Proteome of human pelvic bone with its marrow, from autopsy (rows 1–271 of 5439)

Pieces of pelvic bone were taken at autopsy and analysed without separating marrow from bone. The pelvis is a major site of blood cell production in adults. These samples serve as a reference for comparing marrow-bearing bones across the skeleton.

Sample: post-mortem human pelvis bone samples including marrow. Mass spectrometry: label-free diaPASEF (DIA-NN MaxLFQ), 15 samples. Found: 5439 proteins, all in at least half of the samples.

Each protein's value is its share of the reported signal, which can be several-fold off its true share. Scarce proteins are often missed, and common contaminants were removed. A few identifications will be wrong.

1. ALB – Albumin [P02768] | 1.8%
2. PRTN3 – Myeloblastin [P24158] | 1.7%
3. H4C1 – Histone H4 [P62805] | 1.6%
4. ACTB/ACTG1 – Actin, cytoplasmic 1 [P60709] | 1.5%
5. MPO – Myeloperoxidase [P05164] | 1.5%
6. S100A8 – Protein S100-A8 [P05109] | 1.4%
7. S100A9 – Protein S100-A9 [P06702] | 1.3%
8. ELANE – Neutrophil elastase [P08246] | 1.2%
9. CTSG – Cathepsin G [P08311] | 1.1%
10. H2BK1/H2BC5/H2BC1 – Histone H2B type 2-K1 [A0A2R8Y619] | 1%
11. H2AC21 – Histone H2A type 2-B [Q8IUE6] | 0.84%
12. CA1 – Carbonic anhydrase 1 [P00915] | 0.8%
13. LYZ – Lysozyme C [P61626] | 0.74%
14. LTF – Lactotransferrin [P02788] | 0.73%
15. HBD – Hemoglobin subunit delta [P02042] | 0.72%
16. H1-4/H1-3/H1-2 – Histone H1.4 [P10412] | 0.71%
17. EPX – Eosinophil peroxidase [P11678] | 0.7%
18. CAT – Catalase [P04040] | 0.69%
19. CAMP – Cathelicidin antimicrobial peptide [P49913] | 0.68%
20. HBA1 – Hemoglobin subunit alpha [P69905] | 0.62%
21. H2BC5 – Histone H2B type 1-D [P58876] | 0.61%
22. H3-3A – Histone H3.3 [P84243] | 0.55%
23. PRDX2 – Peroxiredoxin-2 [P32119] | 0.54%
24. DEFA1/DEFA3 – Neutrophil defensin 1 [P59665] | 0.51%
25. RNASE3 – Eosinophil cationic protein [P12724] | 0.5%
26. FTL – Ferritin light chain [P02792] | 0.49%
27. GAPDH – Glyceraldehyde-3-phosphate dehydrogenase [P04406] | 0.48%
28. SERPINA1 – Alpha-1-antitrypsin [P01009] | 0.46%
29. S100A6 – Protein S100-A6 [P06703] | 0.46%
30. HBB – Hemoglobin subunit beta [P68871] | 0.44%
31. PRG2 – Bone marrow proteoglycan [P13727] | 0.43%
32. TKT – Transketolase [P29401] | 0.42%
33. PKM – Pyruvate kinase PKM [P14618] | 0.41%
34. LDHA – L-lactate dehydrogenase A chain [P00338] | 0.4%
35. UBA52 – Ubiquitin-ribosomal protein eL40 fusion protein [P62987] | 0.39%
36. H1-5 – Histone H1.5 [P16401] | 0.38%
37. SLC4A1 – Band 3 anion transport protein [P02730] | 0.37%
38. HSP90B1 – Endoplasmin [P14625] | 0.36%
39. FTH1 – Ferritin heavy chain [P02794] | 0.35%
40. VIM – Vimentin [P08670] | 0.32%
41. ANXA1 – Annexin A1 [P04083] | 0.31%
42. HMGB2 – High mobility group protein B2 [P26583] | 0.31%
43. RAC2/RAC1 – Ras-related C3 botulinum toxin substrate 2 [P15153] | 0.31%
44. FGB – Fibrinogen beta chain [P02675] | 0.31%
45. HMGB1 – High mobility group protein B1 [P09429] | 0.3%
46. CALR – Calreticulin [P27797] | 0.3%
47. HP – Haptoglobin [P00738] | 0.29%
48. POTEF/POTEI/POTEJ/… – POTE ankyrin domain family member F [A5A3E0] | 0.28%
49. H2AZ1/H2AZ2 – Histone H2A.Z [P0C0S5] | 0.28%
50. TF – Serotransferrin [P02787] | 0.28%
51. LDHB – L-lactate dehydrogenase B chain [P07195] | 0.28%
52. ACTBL2 – Beta-actin-like protein 2 [Q562R1] | 0.27%
53. IGHG1 – Immunoglobulin heavy constant gamma 1 [P01857] | 0.26%
54. PRDX6 – Peroxiredoxin-6 [P30041] | 0.26%
55. FABP4 – Fatty acid-binding protein, adipocyte [P15090] | 0.26%
56. P4HB – Protein disulfide-isomerase [P07237] | 0.26%
57. IGHA1 – Immunoglobulin heavy constant alpha 1 [P01876] | 0.26%
58. SERPINB1 – Leukocyte elastase inhibitor [P30740] | 0.26%
59. PDIA3 – Protein disulfide-isomerase A3 [P30101] | 0.25%
60. ENO1 – Alpha-enolase [P06733] | 0.25%
61. TPI1 – Triosephosphate isomerase [P60174] | 0.24%
62. MYH9 – Myosin-9 [P35579] | 0.24%
63. CFL1 – Cofilin-1 [P23528] | 0.24%
64. GCA – Grancalcin [P28676] | 0.23%
65. GPI – Glucose-6-phosphate isomerase [P06744] | 0.22%
66. HSPA8 – Heat shock cognate 71 kDa protein [P11142] | 0.22%
67. S100A4 – Protein S100-A4 [P26447] | 0.22%
68. PPIB – Peptidyl-prolyl cis-trans isomerase B [P23284] | 0.22%
69. H2AC4/H2AC20/H2AC18/… – Histone H2A type 1-B/E [P04908] | 0.21%
70. HNRNPA2B1 – Heterogeneous nuclear ribonucleoproteins A2/B1 [P22626] | 0.21%
71. LCP1 – Plastin-2 [P13796] | 0.21%
72. CA2 – Carbonic anhydrase 2 [P00918] | 0.2%
73. HSPA1A/HSPA1B – Heat shock 70 kDa protein 1A [P0DMV8] | 0.2%
74. EEF1A1P5 – Putative elongation factor 1-alpha-like 3 [Q5VTE0] | 0.2%
75. HSP90AB1 – Heat shock protein HSP 90-beta [P08238] | 0.2%
76. LGALS1 – Galectin-1 [P09382] | 0.2%
77. ATP5F1B – ATP synthase F(1) complex subunit beta, mitochondrial [P06576] | 0.2%
78. SPINK5 – Serine protease inhibitor Kazal-type 5 [Q9NQ38] | 0.19%
79. H2BC17/H2BC20P/H2BC19P/… – Histone H2B type 1-O [P23527] | 0.19%
80. CORO1A – Coronin-1A [P31146] | 0.19%
81. JAK3 – Tyrosine-protein kinase JAK3 [P52333] | 0.19%
82. ARHGDIB – Rho GDP-dissociation inhibitor 2 [P52566] | 0.19%
83. PGD – 6-phosphogluconate dehydrogenase, decarboxylating [P52209] | 0.19%
84. ANXA6 – Annexin A6 [P08133] | 0.18%
85. H3-7 – Histone H3-7 [Q5TEC6] | 0.18%
86. PPIA – Peptidyl-prolyl cis-trans isomerase A [P62937] | 0.18%
87. GSN – Gelsolin [P06396] | 0.18%
88. SMCHD1 – Structural maintenance of chromosomes flexible hinge domain-containing protein 1 [A6NHR9] | 0.18%
89. ALDOA – Fructose-bisphosphate aldolase A [P04075] | 0.18%
90. PFN1 – Profilin-1 [P07737] | 0.17%
91. ANXA3 – Annexin A3 [P12429] | 0.17%
92. MSN – Moesin [P26038] | 0.17%
93. CEACAM6 – Cell adhesion molecule CEACAM6 [P40199] | 0.17%
94. RNASE2 – Non-secretory ribonuclease [P10153] | 0.17%
95. HPX – Hemopexin [P02790] | 0.17%
96. STOM – Stomatin [P27105] | 0.17%
97. MYCLP1 – Putative myc-like protein MYCLP1 [P12525] | 0.16%
98. NPM1 – Nucleophosmin [P06748] | 0.16%
99. ANXA5 – Annexin A5 [P08758] | 0.16%
100. TUBA1A – Tubulin alpha-1A chain [Q71U36] | 0.15%, detected in 14 of 15
101. ACTN1 – Alpha-actinin-1 [P12814] | 0.15%
102. HSP90AA1 – Heat shock protein HSP 90-alpha [P07900] | 0.15%
103. RPL15 – Large ribosomal subunit protein eL15 [P61313] | 0.15%
104. CLC – Galectin-10 [Q05315] | 0.15%
105. CA3 – Carbonic anhydrase 3 [P07451] | 0.15%
106. HSPA5 – Endoplasmic reticulum chaperone BiP [P11021] | 0.15%
107. PRDX3 – Thioredoxin-dependent peroxide reductase, mitochondrial [P30048] | 0.15%
108. FLNA – Filamin-A [P21333] | 0.15%
109. RPS13 – Small ribosomal subunit protein uS15 [P62277] | 0.14%
110. TPM3 – Tropomyosin alpha-3 chain [P06753] | 0.14%
111. S100A12 – Protein S100-A12 [P80511] | 0.14%
112. FGG – Fibrinogen gamma chain [P02679] | 0.14%
113. RPL10A – Large ribosomal subunit protein uL1 [P62906] | 0.14%
114. BPI – Bactericidal permeability-increasing protein [P17213] | 0.14%
115. EEF1G – Elongation factor 1-gamma [P26641] | 0.14%
116. SERPINA3 – Alpha-1-antichymotrypsin [P01011] | 0.14%
117. APOA1 – Apolipoprotein A-I [P02647] | 0.13%
118. FNDC3A – Fibronectin type-III domain-containing protein 3A [Q9Y2H6] | 0.13%, detected in 14 of 15
119. ATP5F1A – ATP synthase F(1) complex subunit alpha, mitochondrial [P25705] | 0.13%
120. RPS15A – Small ribosomal subunit protein uS8 [P62244] | 0.13%
121. CKM – Creatine kinase M-type [P06732] | 0.13%
122. LAMP2 – Lysosome-associated membrane glycoprotein 2 [P13473] | 0.13%
123. TXN – Thioredoxin [P10599] | 0.13%
124. HNRNPU – Heterogeneous nuclear ribonucleoprotein U [Q00839] | 0.13%
125. LCN2 – Neutrophil gelatinase-associated lipocalin [P80188] | 0.13%
126. MYL6 – Myosin light polypeptide 6 [P60660] | 0.13%
127. RPL6 – Large ribosomal subunit protein eL6 [Q02878] | 0.13%
128. TTN – Titin [Q8WZ42] | 0.13%
129. FABP5 – Fatty acid-binding protein 5 [Q01469] | 0.13%
130. ORM1 – Alpha-1-acid glycoprotein 1 [P02763] | 0.12%
131. TALDO1 – Transaldolase [P37837] | 0.12%
132. MNDA – Myeloid cell nuclear differentiation antigen [P41218] | 0.12%
133. A2M – Alpha-2-macroglobulin [P01023] | 0.12%
134. RACK1 – Small ribosomal subunit protein RACK1 [P63244] | 0.12%
135. H1-0 – Histone H1.0 [P07305] | 0.12%
136. PPBP – Platelet basic protein [P02775] | 0.12%
137. FGA – Fibrinogen alpha chain [P02671] | 0.12%
138. CANX – Calnexin [P27824] | 0.12%
139. HSPA6/HSPA7 – Heat shock 70 kDa protein 6 [P17066] | 0.12%
140. LGALS3 – Galectin-3 [P17931] | 0.11%
141. RETN – Resistin [Q9HD89] | 0.11%
142. RPS9 – Small ribosomal subunit protein uS4 [P46781] | 0.11%
143. GANAB – Neutral alpha-glucosidase AB [Q14697] | 0.11%
144. VCP – Transitional endoplasmic reticulum ATPase [P55072] | 0.11%
145. MX1 – Interferon-induced GTP-binding protein Mx1 [P20591] | 0.11%
146. RTN3 – Reticulon-3 [O95197] | 0.11%
147. RPS18 – Small ribosomal subunit protein uS13 [P62269] | 0.11%
148. EEF2 – Elongation factor 2 [P13639] | 0.11%
149. RPL8 – Large ribosomal subunit protein uL2 [P62917] | 0.11%
150. YWHAZ – 14-3-3 protein zeta/delta [P63104] | 0.11%
151. ACTN4 – Alpha-actinin-4 [O43707] | 0.11%
152. C3 – Complement C3 [P01024] | 0.11%
153. SPTA1 – Spectrin alpha chain, erythrocytic 1 [P02549] | 0.11%
154. CLIC1 – Chloride intracellular channel protein 1 [O00299] | 0.11%
155. S100P – Protein S100-P [P25815] | 0.11%
156. SOD1 – Superoxide dismutase [Cu-Zn] [P00441] | 0.1%
157. AZU1 – Azurocidin [P20160] | 0.1%
158. NCL – Nucleolin [P19338] | 0.1%
159. HNRNPA1 – Heterogeneous nuclear ribonucleoprotein A1 [P09651] | 0.1%
160. TUBB – Tubulin beta chain [P07437] | 0.1%
161. EPHX1 – Epoxide hydrolase 1 [P07099] | 0.1%
162. HNRNPK – Heterogeneous nuclear ribonucleoprotein K [P61978] | 0.1%
163. ANXA2 – Annexin A2 [P07355] | 0.1%
164. RPS2 – Small ribosomal subunit protein uS5 [P15880] | 0.1%
165. IGHG2 – Immunoglobulin heavy constant gamma 2 [P01859] | 0.099%
166. SPTB – Spectrin beta chain, erythrocytic [P11277] | 0.098%
167. PRDX1 – Peroxiredoxin-1 [Q06830] | 0.098%
168. BLVRB – Flavin reductase (NADPH) [P30043] | 0.098%
169. HSPE1 – 10 kDa heat shock protein, mitochondrial [P61604] | 0.098%
170. IGKC – Immunoglobulin kappa constant [P01834] | 0.097%
171. DDT – D-dopachrome decarboxylase [P30046] | 0.097%
172. MMP9 – Matrix metalloproteinase-9 [P14780] | 0.097%
173. HSPB1 – Heat shock protein beta-1 [P04792] | 0.094%
174. IDH2 – Isocitrate dehydrogenase [NADP], mitochondrial [P48735] | 0.094%
175. CTSD – Cathepsin D [P07339] | 0.091%
176. ITGAM – Integrin alpha-M [P11215] | 0.089%
177. RPN1 – Dolichyl-diphosphooligosaccharide--protein glycosyltransferase subunit 1 [P04843] | 0.089%
178. ARPC3 – Actin-related protein 2/3 complex subunit 3 [O15145] | 0.088%
179. TRAP1 – Heat shock protein 75 kDa, mitochondrial [Q12931] | 0.088%
180. MYL9 – Myosin regulatory light polypeptide 9 [P24844] | 0.087%
181. CUL3 – Cullin-3 [Q13618] | 0.087%
182. PNP – Purine nucleoside phosphorylase [P00491] | 0.086%
183. ITGB2 – Integrin beta-2 [P05107] | 0.086%
184. TXNDC5 – Thioredoxin domain-containing protein 5 [Q8NBS9] | 0.085%
185. RHOC/RHOA – Rho-related GTP-binding protein RhoC [P08134] | 0.084%
186. PGLYRP1 – Peptidoglycan recognition protein 1 [O75594] | 0.083%
187. RAP1B/RAP1A – Ras-related protein Rap-1b [P61224] | 0.083%
188. COL1A1 – Collagen alpha-1(I) chain [P02452] | 0.083%
189. RPS20 – Small ribosomal subunit protein uS10 [P60866] | 0.083%
190. UBE2V1/UBE2V2 – Ubiquitin-conjugating enzyme E2 variant 1 [Q13404] | 0.082%
191. SLC2A1 – Solute carrier family 2, facilitated glucose transporter member 1 [P11166] | 0.079%
192. IGKV3D-11/IGKV3-11 – Immunoglobulin kappa variable 3D-11 [A0A0A0MRZ8] | 0.079%
193. TLN1 – Talin-1 [Q9Y490] | 0.079%
194. EIF5A – Eukaryotic translation initiation factor 5A-1 [P63241] | 0.079%
195. RPS3A – Small ribosomal subunit protein eS1 [P61247] | 0.079%
196. IGKV3-20 – Immunoglobulin kappa variable 3-20 [P01619] | 0.079%
197. MRPL38 – Large ribosomal subunit protein mL38 [Q96DV4] | 0.079%
198. RPS4X – Small ribosomal subunit protein eS4, X isoform [P62701] | 0.078%
199. CCT8 – T-complex protein 1 subunit theta [P50990] | 0.077%
200. ANXA4 – Annexin A4 [P09525] | 0.077%
201. HSPD1 – 60 kDa heat shock protein, mitochondrial [P10809] | 0.077%
202. ALYREF – THO complex subunit 4 [Q86V81] | 0.077%
203. CAP1 – Adenylyl cyclase-associated protein 1 [Q01518] | 0.077%
204. RPL4 – Large ribosomal subunit protein uL4 [P36578] | 0.076%
205. CLTC – Clathrin heavy chain 1 [Q00610] | 0.076%
206. BST1 – ADP-ribosyl cyclase/cyclic ADP-ribose hydrolase 2 [Q10588] | 0.075%
207. ARPC2 – Actin-related protein 2/3 complex subunit 2 [O15144] | 0.075%
208. LMNA – Prelamin-A/C [P02545] | 0.075%
209. RPS7 – Small ribosomal subunit protein eS7 [P62081] | 0.074%
210. PRG3 – Proteoglycan 3 [Q9Y2Y8] | 0.074%
211. NME1 – Nucleoside diphosphate kinase A [P15531] | 0.073%
212. ZNF324 – Zinc finger protein 324A [O75467] | 0.073%
213. ANP32B – Acidic leucine-rich nuclear phosphoprotein 32 family member B [Q92688] | 0.073%
214. ACSL6 – Long-chain-fatty-acid--CoA ligase 6 [Q9UKU0] | 0.072%
215. RPL7 – Large ribosomal subunit protein uL30 [P18124] | 0.071%
216. YWHAE – 14-3-3 protein epsilon [P62258] | 0.071%
217. GSTO1 – Glutathione S-transferase omega-1 [P78417] | 0.071%
218. PGK1 – Phosphoglycerate kinase 1 [P00558] | 0.071%
219. HBM – Hemoglobin subunit mu [Q6B0K9] | 0.071%
220. AHSP – Alpha-hemoglobin-stabilizing protein [Q9NZD4] | 0.07%
221. IQGAP1 – Ras GTPase-activating-like protein IQGAP1 [P46940] | 0.07%
222. HBG1/HBG2 – Hemoglobin subunit gamma-1 [P69891] | 0.07%
223. KLHDC8B – Kelch domain-containing protein 8B [Q8IXV7] | 0.07%
224. MDH1 – Malate dehydrogenase, cytoplasmic [P40925] | 0.07%
225. XRCC6 – X-ray repair cross-complementing protein 6 [P12956] | 0.069%
226. RPL27 – Large ribosomal subunit protein eL27 [P61353] | 0.069%
227. RPL14 – Large ribosomal subunit protein eL14 [P50914] | 0.069%
228. ANXA11 – Annexin A11 [P50995] | 0.069%
229. TBCK – TBC domain-containing protein kinase-like protein [Q8TEA7] | 0.068%
230. PRDX5 – Peroxiredoxin-5, mitochondrial [P30044] | 0.068%
231. TNNC2 – Troponin C, skeletal muscle [P02585] | 0.068%
232. CPNE3 – Copine-3 [O75131] | 0.068%
233. TFRC – Transferrin receptor protein 1 [P02786] | 0.067%
234. DDX39A/DDX39B – ATP-dependent RNA helicase DDX39A [O00148] | 0.067%
235. TUBA3E/TUBA1A – Tubulin alpha-3E chain [Q6PEY2] | 0.067%
236. STXBP5 – Syntaxin-binding protein 5 [Q5T5C0] | 0.067%
237. H2AC20/H2AC18 – Histone H2A type 2-C [Q16777] | 0.066%
238. ENO3 – Beta-enolase [P13929] | 0.066%
239. YWHAB – 14-3-3 protein beta/alpha [P31946] | 0.066%
240. WDR1 – WD repeat-containing protein 1 [O75083] | 0.066%
241. PSME1 – Proteasome activator complex subunit 1 [Q06323] | 0.065%
242. TUFM – Elongation factor Tu, mitochondrial [P49411] | 0.065%
243. RPSA – Small ribosomal subunit protein uS2 [P08865] | 0.065%
244. ACTR3 – Actin-related protein 3 [P61158] | 0.065%
245. RAN – GTP-binding nuclear protein Ran [P62826] | 0.065%
246. G6PD – Glucose-6-phosphate 1-dehydrogenase [P11413] | 0.064%
247. XPNPEP3 – Xaa-Pro aminopeptidase 3 [Q9NQH7] | 0.063%
248. PSMA1 – Proteasome subunit alpha type-1 [P25786] | 0.063%
249. RPS4Y1/RPS4X – Small ribosomal subunit protein eS4, Y isoform 1 [P22090] | 0.063%
250. AOC3 – Amine oxidase [copper-containing] 3 [Q16853] | 0.062%
251. SRSF3 – Serine/arginine-rich splicing factor 3 [P84103] | 0.061%
252. CALM1/CALM2/CALM3 – Calmodulin-1 [P0DP23] | 0.061%
253. CAPZA1 – F-actin-capping protein subunit alpha-1 [P52907] | 0.061%
254. HADHB – Trifunctional enzyme subunit beta, mitochondrial [P55084] | 0.061%
255. COX5A – Cytochrome c oxidase subunit 5A, mitochondrial [P20674] | 0.061%
256. STT3A – Dolichyl-diphosphooligosaccharide--protein glycosyltransferase subunit STT3A [P46977] | 0.061%
257. RPS8 – Small ribosomal subunit protein eS8 [P62241] | 0.061%
258. ANK1 – Ankyrin-1 [P16157] | 0.06%
259. AHCYL1 – S-adenosylhomocysteine hydrolase-like protein 1 [O43865] | 0.06%
260. TUBA4A – Tubulin alpha-4A chain [P68366] | 0.06%
261. PDIA6 – Protein disulfide-isomerase A6 [Q15084] | 0.06%
262. THBS1 – Thrombospondin-1 [P07996] | 0.06%
263. VTN – Vitronectin [P04004] | 0.06%
264. AHCY – Adenosylhomocysteinase [P23526] | 0.059%
265. SELENBP1 – Methanethiol oxidase [Q13228] | 0.059%
266. UGP2 – UTP--glucose-1-phosphate uridylyltransferase [Q16851] | 0.059%
267. TAPT1 – Transmembrane anterior posterior transformation protein 1 homolog [Q6NXT6] | 0.059%
268. SNRPB/SNRPN – Small nuclear ribonucleoprotein-associated proteins B and B' [P14678] | 0.058%
269. MACROH2A1 – Core histone macro-H2A.1 [O75367] | 0.058%
270. CCT2 – T-complex protein 1 subunit beta [P78371] | 0.058%
271. TCP1 – T-complex protein 1 subunit alpha [P17987] | 0.057%

Neutrophil granule proteases (myeloblastin, neutrophil elastase, cathepsin G, myeloperoxidase), S100A8/A9 and histones dominate the top of the list, as expected for marrow producing granulocytes. Eosinophil proteins such as eosinophil peroxidase, eosinophil cationic protein and bone marrow proteoglycan are also prominent. Hemoglobins and albumin come from blood held in the tissue.